# Homo sapiens CTSG Cathepsin G (entries 1 to 188 of 376)

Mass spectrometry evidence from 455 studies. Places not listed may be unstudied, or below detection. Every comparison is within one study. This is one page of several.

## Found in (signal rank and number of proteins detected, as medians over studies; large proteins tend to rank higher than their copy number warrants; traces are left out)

  skin-derived mast cells: #2 of 4100 (1 study)
  skin mast cells: #4 of 2900 (1 study)
  adipose tissue mast cells: #5 of 3000 (1 study)
  vertebra: #8 of 5700 (1 study)
  pelvis: #9 of 5400 (1 study)
  low-density neutrophils: #7 of 3200 (1 study)
  blood neutrophils: #8 of 3500 (10 studies, middle half 6 to 10)
  vertebra bone marrow: #13 of 5400 (1 study)
  salivary gland stones: #2 of 190 (2 studies, 2 to 3)
  pelvis bone marrow: #19 of 5500 (1 study)
  neutrophils: #14 of 2900 (5 studies, 7 to 300)
  peripheral blood AML blasts: #24 of 5500 (1 study)
  intervertebral disc (Homo sapiens with Mycobacterium tuberculosis): #13 of 1400 (1 study)
  skull bone marrow: #26 of 4300 (1 study)
  vertebral bone marrow: #11 of 760 (1 study)
  kidney stone: #8 of 400 (1 study)
  3D bone model: #25 of 3300 (1 study)
  bone marrow: #28 of 3800 (2 studies, 23 to 33)
  skull: #30 of 4200 (2 studies, 17 to 42)
  leukocytes: #15 of 880 (1 study)
  vertebral bone: #10 of 360 (1 study)
  Mono-Mac-6 cells: #49 of 6000 (1 study)
  gingival crevicular fluid (Homo sapiens with microbial community): #32 of 2500 (1 study)
  intervertebral disc: #29 of 1400 (1 study)
  mature scar: #35 of 1400 (1 study)
  white blood cells: #46 of 2100 (2 studies, 33 to 59)
  PL-21 cells: #77 of 5700 (1 study)
  spleen: #61 of 3200 (1 study)
  lung alveoli: #45 of 1700 (1 study)
  MM6 cells: #87 of 5900 (1 study)
  rectal cancer: #73 of 4000 (1 study)
  dental plaque (microbial community with Homo sapiens): #58 of 2500 (1 study)
  peripheral blood leukemia cells: #93 of 5600 (3 studies, 46 to 150)
  dental calculus (microbial community with Homo sapiens): #11 of 78 (5 studies, 8 to 16)
  temporal artery: #86 of 4200 (1 study)
  alveolar type 2 epithelial cells: #70 of 2600 (1 study)
  uterine fluid: #73 of 2400 (1 study)
  U937 cells: #110 of 4900 (5 studies, 76 to 2000)
  saliva (microbial community with Homo sapiens): #57 of 1200 (2 studies, 15 to 99)
  ML-2 cells: #130 of 5800 (1 study)
  dental calculus: #11 of 38 (4 studies, 10 to 14)
  bone marrow leukemic blasts: #86 of 2200 (1 study)
  thrombus: #78 of 1800 (2 studies, 69 to 88)
  occipital artery: #120 of 4200 (1 study)
  oral squamous cell carcinoma: #130 of 4600 (1 study)
  bone marrow plasma cells: #140 of 4900 (2 studies, 120 to 150)
  cervix: #43 of 460 (1 study)
  CD34+ bone marrow cells: #130 of 4100 (1 study)
  melanoma tumor: #130 of 2700 (1 study)
  metastatic pancreatic ductal adenocarcinoma tumor: #210 of 7000 (1 study)
  surgical drain fluid: #100 of 1700 (1 study)
  head and neck squamous cell carcinoma tumor: #240 of 9200 (1 study)
  melanoma: #210 of 6100 (2 studies, 39 to 380)
  trigeminal ganglion: #130 of 2300 (1 study)
  colon submucosa/wall: #160 of 3000 (1 study)
  saliva: #83 of 740 (13 studies, middle half 66 to 130)
  intermediate monocytes: #200 of 4100 (1 study)
  dermis: #150 of 2300 (3 studies, 15 to 330)
  drain fluid: #120 of 1500 (1 study)
  monocytes: #170 of 2900 (4 studies, 92 to 330)
  liver metastasis: #290 of 7000 (1 study)
  AML blasts: #270 of 5800 (2 studies, 120 to 420)
  jejunal mucosa: #300 of 6400 (1 study)
  gingival crevicular fluid: #110 of 880 (1 study)
  OCI-AML3 cells: #260 of 4300 (3 studies, 120 to 1500)
  alveoli: #150 of 1400 (1 study)
  lung adenocarcinoma: #290 of 4800 (2 studies, 120 to 450)
  blood: #190 of 2000 (2 studies, 58 to 320)
  U1 cells (Homo sapiens with Human immunodeficiency virus 1): #340 of 6400 (1 study)
  skeletal muscle interstitial fluid: #85 of 380 (1 study)
  distal colon: #170 of 1600 (1 study)
  proximal colon: #170 of 1600 (1 study)
  monocytes (Homo sapiens with Zika virus): #240 of 2800 (1 study)
  sputum: #180 of 1400 (4 studies, 10 to 300)
  skin: #200 of 1800 (17 studies, middle half 120 to 270)
  feces (microbial community with Homo sapiens): #270 of 3000 (1 study)
  gingiva: #180 of 1400 (1 study)
  fibroblastic foci: #220 of 2000 (2 studies, 140 to 300)
  THP-1 macrophages: #350 of 4800 (5 studies, 150 to 1200)
  wound fluid: #140 of 750 (1 study)
  meninges: #290 of 3100 (1 study)
  appendix: #230 of 2000 (1 study)
  bronchoalveolar lavage fluid (Homo sapiens with Severe acute respiratory syndrome coronavirus 2): #140 of 720 (1 study)
  sonicate fluid: #230 of 1900 (2 studies, 180 to 280)
  exocrine pancreas: #450 of 6700 (1 study)
  gastric tumor stroma: #220 of 1500 (1 study)
  subcutaneous adipose tissue: #350 of 3900 (3 studies, 220 to 370)
  pancreatic stroma: #260 of 2000 (1 study)
  THP-1 macrophages (Homo sapiens with Vaccinia virus): #490 of 7200 (1 study)
  lung: #300 of 2600 (9 studies, middle half 160 to 540)
  3D intestinal model: #190 of 1100 (1 study)
  ocular surface: #240 of 1600 (1 study)
  duodenum: #220 of 1300 (2 studies, 180 to 270)
  thoracic aorta: #520 of 6800 (1 study)
  nasal secretions: #230 of 1400 (1 study)
  peripheral nerve: #140 of 450 (1 study)
  coronary artery: #190 of 880 (1 study)
  synovial fluid: #140 of 490 (1 study)
  carotid atherosclerotic plaque: #440 of 4400 (1 study)
  PLB-985 cells: #510 of 5900 (1 study)
  mural thrombus: #280 of 1700 (1 study)
  bile duct: #360 of 2800 (2 studies, 100 to 620)
  olfactory mucosa: #400 of 3300 (1 study)
  terminal ileum: #270 of 1500 (1 study)
  synovial membrane: #600 of 7000 (1 study)
  cerebrospinal fluid (Homo sapiens with Streptococcus pneumoniae): #93 of 160 (1 study)
  lung tumor: #520 of 4700 (5 studies, 380 to 1800)
  stool: #150 of 370 (1 study)
  breast tumor: #440 of 3200 (7 studies, 48 to 2500)
  intestine: #370 of 2200 (1 study)
  breast: #380 of 2300 (6 studies, 82 to 1300)
  colon: #420 of 2700 (9 studies, middle half 280 to 730)
  sural nerve: #250 of 920 (1 study)
  stratum corneum: #490 of 3500 (1 study)
  leukemic stem/progenitor cells: #740 of 7800 (1 study)
  mobilized peripheral blood CD34+ cells: #780 of 8300 (1 study)
  OCI cells: #470 of 2900 (1 study)
  colorectal tumor: #560 of 4000 (5 studies, 91 to 1500)
  urine: #410 of 2000 (5 studies, 130 to 1100)
  pancreatic tumor stroma: #400 of 1900 (1 study)
  abdominal aorta: #230 of 600 (1 study)
  lung fibroblasts on scaffold: #190 of 390 (1 study)
  pleura: #700 of 5500 (1 study)
  urinary bladder: #520 of 3100 (2 studies, 290 to 750)
  OCI-AML2 cells: #690 of 5200 (2 studies, 520 to 860)
  mammary gland: #300 of 950 (1 study)
  glomeruli: #600 of 3800 (2 studies, 540 to 670)
  AML cells: #750 of 5800 (4 studies, 23 to 1700)
  visceral adipose tissue: #480 of 2400 (2 studies, 420 to 530)
  CD34+ hematopoietic stem/progenitor cells: #830 of 7000 (1 study)
  THP-1 cells (Homo sapiens with Semliki Forest virus): #710 of 4900 (1 study)
  pancreatic tumor epithelium: #580 of 3200 (1 study)
  nasal mucosa: #640 of 4000 (1 study)
  vagina (microbial community with Homo sapiens): #240 of 520 (1 study)
  peripheral blood leukocytes: #660 of 4100 (1 study)
  MOLM-13 cells: #810 of 5800 (3 studies, 270 to 920)
  outer annulus fibrosus: #410 of 1500 (1 study)
  ovarian carcinoma: #710 of 4400 (1 study)
  arterial media: #280 of 670 (1 study)
  gastric tumor tissue: #420 of 1500 (1 study)
  pancreatic tumor: #560 of 2600 (3 studies, 440 to 580)
  tonsil: #670 of 3600 (2 studies)
  tumor: #890 of 6200 (1 study)
  breast lobules: #340 of 900 (1 study)
  peripheral blood mononuclear cells: #890 of 6100 (4 studies, 110 to 2100)
  THP-1 cells: #770 of 4400 (13 studies, middle half 300 to 910)
  gastric tumor tissue immune cells: #480 of 1600 (1 study)
  umbilical cord blood: #560 of 2200 (1 study)
  medulloblastoma: #1100 of 8200 (1 study)
  medulloblastoma tumor: #1100 of 8300 (1 study)
  dermal interstitial fluid: #450 of 1300 (1 study)
  ileum: #740 of 3500 (1 study)
  upper respiratory tract swabs (Homo sapiens with Severe acute respiratory syndrome coronavirus 2): #440 of 1200 (1 study)
  kidney: #690 of 2900 (3 studies, 16 to 1300)
  bronchoalveolar lavage fluid: #560 of 1800 (5 studies, 16 to 940)
  3D intestinal model (Homo sapiens with Entamoeba histolytica): #460 of 1200 (1 study)
  Burkitt lymphoma tumor: #910 of 4900 (1 study)
  craniopharyngioma: #790 of 3600 (1 study)
  uterosacral ligament: #420 of 870 (1 study)
  epithelium overlying fibroblastic foci: #720 of 2500 (1 study)
  ascending colon: #710 of 2300 (1 study)
  stool microbiome (microbial community with Homo sapiens): #400 of 720 (1 study)
  glomerulus: #820 of 2900 (2 studies, 810 to 830)
  feces: #400 of 610 (1 study)
  tear fluid: #780 of 2400 (7 studies, 200 to 1600)
  left ventricle myocardium: #460 of 800 (1 study)
  myocardium: #880 of 2800 (1 study)
  exocrine pancreas parenchyma: #820 of 2500 (1 study)
  prostate: #440 of 720 (1 study)
  metastatic tumor: #780 of 2100 (1 study)
  colorectal adenoma: #1200 of 5200 (2 studies, 1200 to 1300)
  oral squamous cell carcinoma tissue: #720 of 1700 (1 study)
  femoral artery: #1100 of 3600 (1 study)
  pancreas: #890 of 2600 (4 studies, 440 to 900)
  pancreatic islets: #1500 of 6900 (1 study)
  HL-60 cells: #1300 of 5400 (5 studies, 61 to 3500)
  sperm: #1200 of 4500 (6 studies, 330 to 2600)
  blood plasma: #550 of 870 (2 studies, 250 to 840)
  lymph node: #840 of 2000 (1 study)
  decidua: #810 of 1900 (1 study)
  NB4 cells: #1500 of 6000 (1 study)
  skin dermal-epidermal junction: #590 of 920 (1 study)
  liver: #1400 of 4800 (18 studies, middle half 690 to 1900)
  MV4-11 cells: #1600 of 6300 (6 studies, 320 to 2300)
  ovarian tumor: #1700 of 7300 (3 studies, 1100 to 3500)
  thyroid: #890 of 1900 (2 studies, 430 to 1400)
  honeycomb cyst airway: #1200 of 3500 (1 study)
  infrarenal aorta: #1000 of 2300 (1 study)